**Proteins of the adult mouse septum (1 to 416 of 6661)**

The septal region was dissected from adult mice with floxed Atxn2l alleles, with or without a tamoxifen-inducible CamK2a-promoter Cre. All received tamoxifen at 2–3 months and were sampled at about 9 months. Both genotypes are pooled to describe the tissue.

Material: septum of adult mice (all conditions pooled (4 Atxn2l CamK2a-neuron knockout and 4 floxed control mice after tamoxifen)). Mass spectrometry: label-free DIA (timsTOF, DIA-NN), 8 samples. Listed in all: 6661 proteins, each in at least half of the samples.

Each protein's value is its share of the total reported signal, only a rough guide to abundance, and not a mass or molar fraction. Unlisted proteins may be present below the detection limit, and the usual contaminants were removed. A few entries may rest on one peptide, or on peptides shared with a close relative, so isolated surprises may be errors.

TPI1; 14000 ppm
ATP5F1A; 14000 ppm
ATP1A3; 9400 ppm
STXBP1; 9200 ppm
YWHAZ; 8500 ppm
TUBB4B; 8500 ppm
ALDOA; 7500 ppm
YWHAE; 6400 ppm
CFL1; 6200 ppm
HSPA8; 5500 ppm
ATP6V1E1; 5300 ppm
ATP5F1B; 5200 ppm
SYP; 4500 ppm
MBP; 4400 ppm
PLP1; 4300 ppm
ATP1B1; 4200 ppm
VDAC1; 4100 ppm
NCAM1; 4000 ppm
STX1B; 4000 ppm
CNP; 3900 ppm
ATP1A2; 3900 ppm
ENO1; 3800 ppm
YWHAQ; 3800 ppm
COX6C; 3800 ppm
NSF; 3600 ppm
VDAC2; 3500 ppm
DNM1; 3500 ppm
SLC1A2; 3400 ppm
VSNL1; 3300 ppm
HSPD1; 3300 ppm
ATP6V1A; 3300 ppm
ENO2; 3200 ppm
RAB3A; 3200 ppm
GPI; 3100 ppm
PACSIN1; 3100 ppm
ATP1B2; 3000 ppm
SYT1; 3000 ppm
YWHAG; 2900 ppm
TUBB2A; 2800 ppm
NDUFA4; 2800 ppm
NEFL; 2800 ppm
CAMK2A; 2700 ppm
PGK1; 2700 ppm
NEFM; 2600 ppm
HK1; 2600 ppm
CLTC; 2600 ppm
PRDX1; 2600 ppm
SPTAN1; 2500 ppm
GSTM5; 2500 ppm
ACO2; 2500 ppm
SYN1; 2500 ppm
GOT1; 2500 ppm
TUBB; 2500 ppm
GNAO1; 2500 ppm
TUBB3; 2400 ppm
SNAP25; 2400 ppm
MDH1; 2400 ppm
ALB; 2400 ppm
TUBB2B; 2300 ppm
DPYSL2; 2300 ppm
ATP6V1B2; 2300 ppm
PKM; 2300 ppm
CLTB; 2300 ppm
AP2B1; 2300 ppm
MDH2; 2300 ppm
YWHAH; 2200 ppm
MAPT; 2200 ppm
MIF; 2100 ppm
GLUL; 2100 ppm
PFN2; 2100 ppm
INA; 2100 ppm
SUCLG1; 2100 ppm
DSTN; 2100 ppm
HSP90AA1; 2000 ppm
SPTBN1; 1900 ppm
GNG2; 1900 ppm
CKB; 1900 ppm
IMPA1; 1900 ppm
ATP6V0D1; 1900 ppm
TUBB4A; 1900 ppm
PAFAH1B1; 1900 ppm
STX1A; 1900 ppm
NAPB; 1900 ppm
QDPR; 1900 ppm
ATP5F1C; 1800 ppm
IDH3A; 1800 ppm
ATP6V1H; 1800 ppm
EEF2; 1800 ppm
MT1F; 1700 ppm
GAPDH; 1700 ppm
SH3GL2; 1700 ppm
VDAC3; 1700 ppm
SIRT2; 1700 ppm
SEPTIN7; 1700 ppm
CALB2; 1700 ppm
GNB2; 1700 ppm
CAPZB; 1700 ppm
MAP1B; 1700 ppm
STIP1; 1600 ppm
ACTR2; 1600 ppm
PPP3CA; 1600 ppm
ATP1A1; 1600 ppm
NDUFB10; 1600 ppm
CALR; 1600 ppm
NDRG2; 1600 ppm
ATP6V0A1; 1600 ppm
RHOB; 1600 ppm
LDHB; 1600 ppm
PPIA; 1500 ppm
UQCRC1; 1500 ppm
NDUFV1; 1500 ppm
H4C16; 1500 ppm
SUCLG2; 1500 ppm
SNAP91; 1500 ppm
NME1; 1500 ppm
UQCRB; 1500 ppm
AP2M1; 1500 ppm
SRR; 1500 ppm
HNRNPA2B1; 1400 ppm
ATP5PB; 1400 ppm
RAN; 1400 ppm
GSTP1; 1400 ppm
UQCRC2; 1400 ppm
CYCS; 1400 ppm
CA2; 1400 ppm
ALDOC; 1400 ppm
ENO3; 1400 ppm
AP2S1; 1400 ppm
GOT2; 1400 ppm
ATP4A; 1300 ppm
PEBP1; 1300 ppm
PCSK1N; 1300 ppm
CSRP1; 1300 ppm
CNTN1; 1300 ppm
CPNE6; 1300 ppm
GNB1; 1300 ppm
CORO1C; 1300 ppm
RPS14; 1300 ppm
RPS3A; 1300 ppm
HSPA5; 1300 ppm
UCHL1; 1300 ppm
IDH3B; 1300 ppm
MAPK1; 1300 ppm
DLD; 1300 ppm
ADD1; 1300 ppm
GFAP; 1300 ppm
SDHA; 1200 ppm
EPB41L3; 1200 ppm
SLC25A12; 1200 ppm
ATP2B3; 1200 ppm
UBA1; 1200 ppm
CAMK2B; 1200 ppm
NDUFS5; 1200 ppm
RHOA; 1200 ppm
LY6H; 1200 ppm
TNR; 1200 ppm
CRMP1; 1200 ppm
TAGLN3; 1200 ppm
SYN2; 1200 ppm
HNRNPD; 1200 ppm
NDUFS4; 1200 ppm
MAPRE3; 1200 ppm
PPP2R1A; 1200 ppm
SEPTIN3; 1200 ppm
RHOG; 1200 ppm
PTGES3; 1200 ppm
IDH3G; 1200 ppm
GLS; 1200 ppm
PGAM1; 1200 ppm
ATP5ME; 1200 ppm
RTN3; 1100 ppm
AHCY; 1100 ppm
MAP2; 1100 ppm
HNRNPU; 1100 ppm
RPL35; 1100 ppm
DNM1L; 1100 ppm
PFN1; 1100 ppm
MAG; 1100 ppm
COX6B1; 1100 ppm
GAD2; 1100 ppm
CAP1; 1100 ppm
COX5B; 1100 ppm
GLUD1; 1100 ppm
CANX; 1100 ppm
CPLX2; 1100 ppm
ARPC2; 1100 ppm
SUCLA2; 1100 ppm
PDHA1; 1100 ppm
NDUFS1; 1100 ppm
RPL34; 1100 ppm
PCP4; 1000 ppm
RAB7A; 1000 ppm
PDHB; 1000 ppm
SLC25A22; 1000 ppm
HSPA9; 1000 ppm
SLC17A7; 1000 ppm
MAP2K1; 1000 ppm
AHCYL1; 1000 ppm
COTL1; 1000 ppm
HPRT1; 1000 ppm
ATP2A2; 1000 ppm
DYNLRB1; 980 ppm
NRGN; 980 ppm
ATP2B2; 980 ppm
SLC25A3; 980 ppm
RAB2A; 970 ppm
ARPC5; 970 ppm
RPS6; 970 ppm
TPPP; 970 ppm
PRDX5; 960 ppm
FTH1; 960 ppm
HSP90AB1; 960 ppm
OTUB1; 960 ppm
YWHAB; 950 ppm
NAPA; 950 ppm
RPL7A; 950 ppm
SLC44A1; 950 ppm
VCP; 940 ppm
TUBA4A; 940 ppm
PPM1E; 940 ppm
ACOT7; 930 ppm
CCT3; 920 ppm
CAMKV; 920 ppm
MAP6; 910 ppm
GDI1; 910 ppm
PRKCG; 910 ppm
SEPTIN4; 910 ppm
PLCB1; 900 ppm
ANXA5; 900 ppm
ABAT; 890 ppm
NCDN; 890 ppm
GPM6A; 880 ppm
CAMK2D; 880 ppm
GNAI1; 880 ppm
NONO; 870 ppm
RPS23; 870 ppm
RPS12; 860 ppm
VIM; 860 ppm
NDRG3; 860 ppm
PRDX6; 860 ppm
NAPG; 850 ppm
SCAMP5; 840 ppm
ATP6V1G2; 840 ppm
ATP2B1; 840 ppm
IDH2; 840 ppm
CCT2; 840 ppm
RPL28; 830 ppm
RAC1; 830 ppm
LDHA; 830 ppm
RPL10; 830 ppm
TUFM; 830 ppm
NACA; 820 ppm
SARS1; 820 ppm
ANK2; 820 ppm
SOD2; 820 ppm
LSAMP; 820 ppm
PURA; 820 ppm
DLST; 810 ppm
OAT; 810 ppm
NDRG1; 810 ppm
ATP6V1C1; 800 ppm
SLC1A3; 790 ppm
CCT8; 790 ppm
SLC8A2; 780 ppm
DLAT; 780 ppm
HNRNPAB; 780 ppm
NDUFS2; 780 ppm
CRYM; 770 ppm
TKT; 770 ppm
RPL23A; 770 ppm
SLC25A5; 770 ppm
PCBP1; 760 ppm
PCCA; 760 ppm
UBE2V2; 760 ppm
PRDX3; 760 ppm
ARPC3; 760 ppm
NDUFV2; 760 ppm
TSC22D1; 760 ppm
DMXL2; 750 ppm
DYNC1H1; 750 ppm
MAP1A; 750 ppm
GPD1L; 750 ppm
TOMM22; 750 ppm
FKBP1A; 740 ppm
RPH3A; 740 ppm
AKR1A1; 740 ppm
HSP90B1; 740 ppm
RPS4X; 730 ppm
RPLP2; 730 ppm
OXCT1; 730 ppm
RAD23B; 730 ppm
H1-0; 730 ppm
CAPZA2; 730 ppm
ADD2; 730 ppm
ARL3; 720 ppm
RPS3; 720 ppm
ACTN1; 720 ppm
PFKM; 710 ppm
SEPTIN11; 710 ppm
IMMT; 710 ppm
GLTP; 710 ppm
PSMA7; 700 ppm
MYH10; 700 ppm
ETFA; 700 ppm
RAB14; 690 ppm
DMTN; 690 ppm
SYNJ1; 690 ppm
HNRNPL; 680 ppm
PPP3R1; 680 ppm
ASS1; 680 ppm
MYL6; 680 ppm
CAND1; 680 ppm
EWSR1; 680 ppm
TPM3; 670 ppm
ALDH6A1; 670 ppm
TMOD2; 670 ppm
CMPK1; 670 ppm
HRAS; 660 ppm
SLC12A5; 660 ppm
CISD1; 660 ppm
SLC25A11; 660 ppm
CD9; 660 ppm
SCRN1; 660 ppm
NDUFA7; 660 ppm
CAMK2G; 660 ppm
CCT7; 660 ppm
RPL5; 650 ppm
ACADL; 650 ppm
KPNB1; 650 ppm
SFXN5; 650 ppm
WBP2; 650 ppm
PDIA3; 650 ppm
CDC42; 650 ppm
RPL32; 650 ppm
GNAQ; 650 ppm
NCL; 650 ppm
PHYHIP; 640 ppm
HSPA12A; 640 ppm
HMGB1; 640 ppm
PHYHIPL; 640 ppm
PYGB; 640 ppm
RPL3; 640 ppm
AP2A1; 640 ppm
PHGDH; 640 ppm
RPS2; 630 ppm
GRB2; 630 ppm
NEFH; 630 ppm
RPS8; 630 ppm
HNRNPA3; 630 ppm
AKR1B1; 630 ppm
WDR1; 630 ppm
EPB41L1; 620 ppm
PPID; 620 ppm
NCALD; 620 ppm
NCKAP1; 620 ppm
OMG; 620 ppm
SNCA; 620 ppm
PSMA3; 620 ppm
CS; 620 ppm
ATP6V1F; 620 ppm
HSPA4; 620 ppm
DNAJC5; 610 ppm
SDHB; 610 ppm
ANXA6; 610 ppm
PRKAR2A; 610 ppm
CDK5; 610 ppm
PPIB; 610 ppm
HNRNPK; 610 ppm
CCT6B; 610 ppm
RAP1A; 610 ppm
RPL19; 610 ppm
MACROH2A1; 610 ppm
RPS19; 600 ppm
ATP6V1D; 600 ppm
GPM6B; 590 ppm
RPL18; 590 ppm
CTTN; 590 ppm
ALDH2; 590 ppm
ATP8A1; 590 ppm
EEF1A2; 590 ppm
FHL1; 580 ppm
PGM1; 580 ppm
NDUFA6; 580 ppm
HNRNPDL; 570 ppm
ACTN4; 570 ppm
S100B; 570 ppm
ELOC; 570 ppm
GDI2; 570 ppm
CHMP4B; 570 ppm
NAP1L1; 570 ppm
BIN1; 560 ppm
SUGT1; 560 ppm
PCMT1; 560 ppm
NTM; 560 ppm
GSTM3; 560 ppm
TOMM70; 560 ppm
GSR; 560 ppm
CLTA; 550 ppm
LAP3; 550 ppm
EPN1; 550 ppm
DNAJC6; 550 ppm
RAP1GDS1; 550 ppm
ARHGDIA; 550 ppm
PITPNA; 550 ppm
UBE2N; 550 ppm
MARCKS; 550 ppm
NDUFA13; 550 ppm
MAPRE2; 540 ppm
GLO1; 540 ppm
NDUFA8; 540 ppm
MAPK3; 540 ppm
ACAT1; 540 ppm
DPYSL4; 540 ppm
GNG12; 540 ppm
RPL21; 540 ppm
RPL31; 540 ppm

Myelin proteins MBP, PLP1 and CNP are prominent, consistent with nearby fibre tracts included in the dissection. CAMK2A, neurofilaments and synaptic vesicle proteins accompany the glycolytic and mitochondrial enzymes at the top.